# Streptomyces albus SSHG_03806 – Molybdopterin biosynthesis protein

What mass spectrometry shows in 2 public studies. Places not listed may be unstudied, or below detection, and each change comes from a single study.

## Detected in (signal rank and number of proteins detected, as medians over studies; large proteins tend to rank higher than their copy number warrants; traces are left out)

- cultured cells  rank 1100 of 2200 (1 study)

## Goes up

- Streptomyces albus cultures grown in test tubes for 1 day; 1 copy of CYP119 vs control strain without CYP119: 4.9x (n=6)
- Streptomyces albus cultures grown in test tubes for 1 day; 3 copies of CYP119 vs control strain without CYP119: 4.3x (n=6)